Title: 3'-phosphoadenosine-5'-phosphosulfate synthase (APZ42_032024) in Daphnia magna [A0A0P4ZEC7]

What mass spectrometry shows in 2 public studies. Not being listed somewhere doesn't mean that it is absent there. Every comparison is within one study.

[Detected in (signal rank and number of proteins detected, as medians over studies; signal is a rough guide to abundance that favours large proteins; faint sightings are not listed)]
- whole body | rank 780 of 4400 (1 study)
- gut | rank 1300 of 5000 (1 study)
- whole organism | rank 960 of 2300 (1 study)